**SFSWAP, Splicing factor SWAP, Gallus gallus [A0A1D5PL57]**

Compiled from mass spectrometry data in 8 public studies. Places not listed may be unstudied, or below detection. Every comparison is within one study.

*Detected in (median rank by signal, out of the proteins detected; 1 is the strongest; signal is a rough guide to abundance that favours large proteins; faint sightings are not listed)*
chondrogenic micromass culture [no. 2500 of 5900 (1 study)]
DT40 cells [no. 2900 of 6100 (1 study)]
midbrain [no. 3000 of 5800 (1 study)]
bursa of Fabricius (Gallus gallus with Reticuloendotheliosis virus) [no. 3300 of 5600 (1 study)]
liver [no. 3600 of 5300 (1 study)]

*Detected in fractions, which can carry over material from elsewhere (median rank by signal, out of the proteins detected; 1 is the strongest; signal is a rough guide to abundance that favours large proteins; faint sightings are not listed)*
DT40 cells, chromatin [no. 1100 of 4200 (1 study)]

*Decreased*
chondrogenic micromass cultures from chicken embryonic limb bud chondroprogenitor cells | day 6 vs day 1 of chondrogenic culture | 7× (n=3)

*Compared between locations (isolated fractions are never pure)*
Gallus gallus embryo cells | migrasomes (collagen) vs cell body | 1.7× lower (n=3)

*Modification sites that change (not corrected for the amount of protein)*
S920+S922+S926 phosphorylation (A0A1D5PL57): chicken embryos (blastoderm) | cold storage at 16 °C for 1 day vs fresh | 1.4× lower (n=3)
S920+S922+S926 phosphorylation (A0A1D5PL57): chicken embryos (blastoderm) | diapause (cold storage at 16 °C for about a week) vs fresh | 2.1× lower (n=3)
S920+S922+S926 phosphorylation (A0A1D5PL57): chicken embryos (blastoderm) | 4 h incubation at 37.8 °C vs diapause | 2.6× higher (n=3)